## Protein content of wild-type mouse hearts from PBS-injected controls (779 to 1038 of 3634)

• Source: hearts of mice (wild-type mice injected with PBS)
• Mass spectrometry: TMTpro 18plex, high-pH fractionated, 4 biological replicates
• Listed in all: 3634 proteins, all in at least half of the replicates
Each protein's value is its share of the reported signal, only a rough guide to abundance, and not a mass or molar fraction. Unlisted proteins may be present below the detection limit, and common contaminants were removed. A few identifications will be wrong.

rank	gene	amount (%)
779	Ndufaf1	0.015
780	Lap3	0.015
781	Atad1	0.015
782	Rpl18	0.015
783	Crip2	0.015
784	Copb1	0.015
785	Nherf2	0.015
786	Eftud2	0.015
787	Rpl15	0.015
788	Hyou1	0.015
789	Sun2	0.015
790	Dhrs7c	0.015
791	Nsf	0.015
792	Tor1aip1	0.015
793	Npepps	0.015
794	Golgb1	0.015
795	Rpl31	0.015
796	Arpc2	0.015
797	Myo18b	0.015
798	Rps15a	0.015
799	Ddx19a	0.015
800	Pitrm1	0.015
801	Ppa2	0.015
802	Rbmxl1	0.015
803	Sgcb	0.015
804	Rsu1	0.015
805	Arhgdia	0.015
806	Rpl18a	0.015
807	Emilin1	0.015
808	Ccdc47	0.015
809	H2az1	0.015
810	Plin2	0.015
811	Coq7	0.015
812	Mrpl11	0.015
813	Rpsa	0.015
814	Fbln5	0.015
815	Copb2	0.015
816	Gcn1	0.015
817	Art3	0.015
818	Ank1	0.015
819	Bphl	0.015
820	Idh1	0.015
821	Ddx39b	0.014
822	Oat	0.014
823	Flot1	0.014
824	Dnajb4	0.014
825	Emc1	0.014
826	Lman1	0.014
827	Eif4g2	0.014
828	Smarca5	0.014
829	Dpysl2	0.014
830	Parvb	0.014
831	Hectd1	0.014
832	Fkbp4	0.014
833	Sdhc	0.014
834	Agk	0.014
835	Sgcg	0.014
836	Dbi	0.014
837	Afdn	0.014
838	Napa	0.014
839	Bckdhb	0.014
840	Mtx1	0.014
841	Sdr39u1	0.014
842	Rpl13a	0.014
843	Nlrx1	0.014
844	Tpt1	0.014
845	Cox7b	0.014
846	Rras2	0.014
847	Oxnad1	0.014
848	Ndufb4	0.014
849	Pa2g4	0.014
850	Hspa4l	0.014
851	Adk	0.014
852	Ddost	0.014
853	Rab2a	0.014
854	Lasp1	0.014
855	Mrps15	0.014
856	Sf3b1	0.014
857	Upf1	0.014
858	Prkaa2	0.014
859	Atp5mj	0.014
860	Timm50	0.014
861	Akr1b10	0.014
862	Ndufv3	0.014
863	Rplp2	0.014
864	Sf3b2	0.014
865	Selenbp1	0.014
866	Tmed2	0.014
867	Tnni3k	0.014
868	S100a1	0.014
869	Pals2	0.014
870	Msrb2	0.014
871	Pitpna	0.013
872	Fermt3	0.013
873	Rtn4	0.013
874	Rps5	0.013
875	Myh8	0.013
876	Sdhd	0.013
877	Pdia4	0.013
878	Stat3	0.013
879	Mtch2	0.013
880	Mars1	0.013
881	Psmd12	0.013
882	Rala	0.013
883	Fam210a	0.013
884	Fis1	0.013
885	Slc4a1	0.013
886	Psmc5	0.013
887	Smpx	0.013
888	Taco1	0.013
889	Rnh1	0.013
890	Gpd1l	0.013
891	Tecr	0.013
892	Mtarc2	0.013
893	Macrod1	0.013
894	Isoc2a	0.013
895	Map7d1	0.013
896	Nup93	0.013
897	Serpinc1	0.013
898	Coro6	0.013
899	Rpl37a	0.013
900	Clpx	0.013
901	Fbl	0.013
902	Septin7	0.013
903	Coro1c	0.013
904	Pam16	0.013
905	Nsfl1c	0.013
906	Ap1b1	0.013
907	Tmpo	0.013
908	Mrps22	0.013
909	Cul4a	0.013
910	Gimap4	0.013
911	Sh3glb1	0.013
912	Ptbp1	0.013
913	Rbmx	0.013
914	Ywhab	0.013
915	Cenpv	0.013
916	Arcn1	0.013
917	Rps25	0.013
918	Rpl10	0.013
919	Rtcb	0.013
920	Eif2s3x	0.013
921	Rars1	0.013
922	H2ax	0.013
923	Timm10	0.012
924	Rpl30	0.012
925	Cox7a2	0.012
926	Glo1	0.012
927	Arf3	0.012
928	Ahsg	0.012
929	Cops2	0.012
930	Slc27a1	0.012
931	Map2k1	0.012
932	Gpx3	0.012
933	Hmga1	0.012
934	Tmem143	0.012
935	Hccs	0.012
936	Pfn1	0.012
937	Adh5	0.012
938	Iars1	0.012
939	Bag2	0.012
940	Ezr	0.012
941	Rab6a	0.012
942	Cul1	0.012
943	Fbxo40	0.012
944	Ehbp1l1	0.012
945	Tpm3-rs7	0.012
946	Apmap	0.012
947	Rap1b	0.012
948	Tmed10	0.012
949	Dnajb6	0.012
950	Cops3	0.012
951	Apoh	0.012
952	Mtnd5	0.012
953	Tagln2	0.012
954	Ahcy	0.012
955	Hspb7	0.012
956	Pcmt1	0.012
957	Kyat3	0.012
958	Sgca	0.012
959	Glod4	0.012
960	Glrx3	0.012
961	Sf3b3	0.012
962	Lrpap1	0.012
963	Anxa4	0.012
964	Cast	0.012
965	Rpn2	0.012
966	Mrpl12	0.012
967	Pln	0.012
968	Caprin1	0.012
969	Prkar2a	0.012
970	mt-Nd2	0.012
971	Psmd8	0.012
972	Nfs1	0.012
973	Clu	0.012
974	Rps23	0.012
975	Uggt1	0.012
976	Timm9	0.012
977	Eif3h	0.012
978	Smarcc2	0.012
979	Rpl36a	0.012
980	Slirp	0.012
981	Spg7	0.012
982	Adss1	0.012
983	Etf1	0.012
984	Cavin3	0.012
985	Nmnat3	0.012
986	Raly	0.011
987	Esd	0.011
988	Rab21	0.011
989	Sco1	0.011
990	Lrp1	0.011
991	Cops4	0.011
992	Psmd13	0.011
993	Cspg4	0.011
994	Eif4a2	0.011
995	Prxl2b	0.011
996	Cltb	0.011
997	Cobll1	0.011
998	Rras	0.011
999	Camk2g	0.011
1000	Neb	0.011
1001	Ykt6	0.011
1002	Qars1	0.011
1003	Paics	0.011
1004	Mrps35	0.011
1005	Cpa3	0.011
1006	Spryd4	0.011
1007	Snx6	0.011
1008	Acot9	0.011
1009	Obsl1	0.011
1010	Acsf2	0.011
1011	Rps20	0.011
1012	Ilf3	0.011
1013	Mybbp1a	0.011
1014	Ran	0.011
1015	Capn1	0.011
1016	Mterf2	0.011
1017	Dhodh	0.011
1018	Tuba1c	0.011
1019	Ube2m	0.011
1020	Inppl1	0.011
1021	Mapre2	0.011
1022	Vwa5a	0.011
1023	Hnrnpf	0.011
1024	F13a1	0.011
1025	Nop56	0.011
1026	Ltbp4	0.011
1027	Fhl1	0.011
1028	Cp	0.011
1029	Slc25a22	0.011
1030	Tmx1	0.011
1031	Ociad1	0.011
1032	Col4a2	0.011
1033	Eml1	0.011
1034	Ranbp2	0.011
1035	Eef1d	0.011
1036	Gfm2	0.011
1037	Lpp	0.011
1038	Prxl2a	0.011